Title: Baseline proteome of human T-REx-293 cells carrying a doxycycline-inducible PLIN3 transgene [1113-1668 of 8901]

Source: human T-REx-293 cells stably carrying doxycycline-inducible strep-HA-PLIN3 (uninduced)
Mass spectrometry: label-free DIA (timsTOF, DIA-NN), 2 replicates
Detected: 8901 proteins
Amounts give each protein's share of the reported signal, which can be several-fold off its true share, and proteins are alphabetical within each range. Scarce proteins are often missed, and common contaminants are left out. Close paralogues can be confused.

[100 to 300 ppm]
AAAS
ABCD3
ACAD9
ACADSB
ACADVL
ACSL1
ACTN1
ACTR2
ADD1
ADI1
AFG3L2
AHNAK
AIMP1
AIMP2
AIP
ALDH3A2
ALDH5A1
ALG6
ANXA11
ANXA7
AP1B1
AP1G1
AP1M1
AP2A1
AP2B1
AP3D1
APEH
ARFGAP1
ARFGEF2
ARL8A/ARL8B
ARPC2
ARPC3
ARPC5L
ARPP19
ATP1B1
ATXN2L
BANF1
BANP
BCAS2
BCCIP
BLVRB
BMS1
BOLA2
BOP1
BPNT1
BTF3L4
BZW1
BZW2
C11orf98
C8orf33
CACTIN
CAPZA2
CARM1
CASP3
CBX1
CCDC47
CCNA2
CCNB1
CD2AP
CDC123
CDIPT
CDK4
CDV3
CENPF
CENPV
CENPVL3
CEPT1
CFL2
CHAF1B
CHD4
CHP1
CIAO1
CISD1
CISD2
CKAP5
CLIC4
CLINT1
CLN6
CLNS1A
CLPP
CLPX
CLTA
CLTB
CLUH
CMC1
CNOT1
CNTRL
COA3
COASY
COLGALT1
COPE
COPG1
COPG2
COPS2
COPS4
COPS5
COPZ1
COQ8A
COX6C
COX7A2
CPD
CPOX
CPSF3
CPSF7
CPT1A
CRYZ
CTBP2
CTNNA1
CTNNA2/CTNNA1
CTTN
CUL4B
CYB5B
CZIB
DAP3
DCAF7
DCTN1
DCTPP1
DDRGK1
DDX19A/DDX19B
DDX24
DDX27
DDX42
DDX50
DDX52
DDX54
DHCR7
DHFR
DHX34
DHX37
DIAPH1
DIMT1
DNAAF5
DNAJA2
DNAJA3
DNAJB1
DNAJB11
DNAJC13
DNAJC9
DNM1L
DNM2
DNM3
DPM1
DPP3
DPYSL2
DRG2
DTL
DYNC1I2
DYNC1LI1
DYNC1LI2
ECI2
EFNB1
EHHADH
EIF2B1
EIF5B
ELAC2
ELOB
ELP3
EMC1
ENO2
ENSA
ENY2
ERLIN2
ERP44
ESRP2
EXOSC4
EXOSC8
FABP5
FAF2
FAM3C
FAM98A
FAM98B
FERMT2
FIP1L1
FLNB
FLOT1
FTH1
FUBP3
FXR2
G6PD
GABARAPL2
GALNT2
GAR1
GARS1
GDI1
GEMIN5
GFM1
GFPT1
GK
GLB1
GMPPA
GNA14/GNA11/GNAQ
GPX1
GRWD1
GSPT2
GTF2F1
HCFC1
HEATR3
HEBP1
HEBP2
HEXIM1
HIBADH
HIGD1A
HK1
HMGA2
HNRNPH2
HNRNPUL2
HSPA14
HSPA4L
HSPBP1
HUWE1
IDE
IDH2
IGF2BP2
IK
IKBIP
ILVBL
IMP3
IPO4
IQGAP1
ITGB1
ITPA
JAGN1
JPT1
KIF11
KIF23
KIF2A
KLC1
KPNA1
LAMTOR1
LAMTOR3
LAS1L
LASP1
LIG3
LLPH
LMO7
LRPAP1
LSM14A
LSM4
LUC7L
LYPLA1
LYRM7
MAD2L1
MAP1LC3B2/MAP1LC3B
MAP7
MAPK1
MAVS
MCCC2
MCTS1
MDC1
MESD
METAP2
MMGT1
MMTAG2
MOB1A
MRE11
MRPL11
MRPL15
MRPL16
MRPL23
MRPL37
MRPL39
MRPL40
MRPL41
MRPL44
MRPL46
MRPL49
MRPL53
MRPL58
MRPL9
MRPS22
MRPS23
MRPS27
MRPS28
MSH2
MSH6
MSN
MT-ATP6
MT-CO1
MT-ND4
MTAP
MTDH
MTHFD2
MTREX
MYCBP
MYEF2
NAA10
NAA15
NAA25
NAE1
NANS
NAP1L4
NAPA
NCBP1
NCKAP1
NCLN
NCOA5
NCSTN
NDRG1
NDUFA2
NDUFA4
NDUFA5
NDUFAF3
NDUFAF4
NDUFB4
NDUFC2
NDUFS4
NDUFS7
NDUFS8
NDUFV1
NGDN
NHERF1
NIP7
NIPSNAP1
NIPSNAP2
NKRF
NLE1
NMT1
NNT
NOB1
NOL9
NOP14
NOSIP
NPLOC4
NPM3
NSD2
NSF
NTPCR
NUCB1
NUCB2
NUMA1
NUP107
NUP133
NUP210
NUP35
NUP43
NUP54
NUP62
NUP85
NUP98
OCLN
OFD1
OGT
OSBPL9
PAK4
PAWR
PBK
PDCD10
PDCD11
PDLIM5
PDXP
PEG10
PELP1
PET100
PFDN4
PFKL
PFKM
PGM1
PGM2
PGM3
PHIP
PIK3C2A
PIN1
PITPNB
PITRM1
PLEC
PLIN1
PMM2
PNO1
PNPT1
PODXL
POLR1C
POLR2C
PPAN
PPP2CA
PPP6R3
PPT1
PRAF2
PRDM10
PRDX5
PREP
PRKAR1A
PRPF40A
PRPF6
PRPSAP2
PSMD12
PSMF1
PTCD3
PTPN1
PURA
PURB
PUS1
PWP2
PYGB
PYGL
PYM1
RAB10
RAB11B
RAB1B
RAB1C/RAB1B
RAB6A
RAD23B
RAI14
RALA
RANBP2
RANBP3
RAVER1
RBM12
RBM15
RBM17
RBM25
RBM34
RFC2
RFC4
RFC5
RHOA
RMDN3
RNF20
RPL7L1
RPRD1B
RPS29
RRBP1
RRM2
RRP15
RRP1B
RRS1
SAFB2
SAMHD1
SAMM50
SAP18
SBDS
SBF1
SCAF4
SCARB1
SCO2
SDCBP
SEC11A
SEC13
SEC23B
SEC24C
SEC61G
SEC63
SEPHS1
SEPTIN11
SEPTIN7
SEPTIN9
SF3B4
SFT2D2
SGTA
SH2D4A
SH3GLB1
SKIC8
SLC12A2
SLC25A10
SLC25A4
SLC29A1
SLC38A2
SLC7A1
SMAP
SMARCA2/SMARCA4
SMARCA4
SMC2
SMC4
SMN1
SMU1
SNRNP40
SNX3
SON
SORD
SPAG9
SPART
SPATA20
SPCS2
SQSTM1
SRI
SRPK1
SRRM1
SRSF11
SSR1
STAU1
STX12
SUGP1
SUGT1
SUPT5H
SURF4
SYAP1
TAF15
TBCE
TCEA1
TCERG1
THOC3
THOC6
THOP1
TIAL1
TMA7
TMED4
TMED5
TMEM70
TMPO
TOMM34
TOP2B
TOPBP1
TOR1AIP1
TPD52
TPM2
TRIM25
TRIM68
TRMT1
TSG101
TSN
TSR1
TST
TTC1
TTC19
TWF1
TXLNA
TXNRD1
TXNRD2
TYMS
UBE2D3/UBE2D2
UBE2S
UBQLN2
UBTF
UBXN1
UCHL5
UFD1
UFM1
UPF1
UQCC2
UQCRQ
UROD
USO1
USP10
USP13
USP14
USP7
USP9X
UTP15
UTP18
UTP4
WBP2
WDR1
WDR12
WDR36
WDR43
WDR82
WIZ
XPNPEP1
XPO5
YME1L1
YTHDC2
ZC3H11A
ZC3H15
ZC3HAV1
ZFR
ZNF420
ZYX